## Large ribosomal subunit protein uL15 (rplO) in Helicobacter pylori [Q9ZJS8]

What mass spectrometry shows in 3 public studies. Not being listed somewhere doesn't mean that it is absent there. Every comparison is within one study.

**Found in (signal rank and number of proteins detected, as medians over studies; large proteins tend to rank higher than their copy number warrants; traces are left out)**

• cultured cells | #150 of 1100 (3 studies, 23 to 200)

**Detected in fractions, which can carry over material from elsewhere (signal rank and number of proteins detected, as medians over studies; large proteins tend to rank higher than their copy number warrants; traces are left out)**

• cultured cells, shaving supernatant | #69 of 800 (1 study)

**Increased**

• trypsin shaving vs no trypsin, 20 min, unfixed cells, in shaving supernatant of live Helicobacter pylori strain J99 cells: 2.5x (n=4)
• trypsin shaving vs no trypsin, 30 min, unfixed cells, in shaving supernatant of live Helicobacter pylori strain J99 cells: 2.6x (n=4)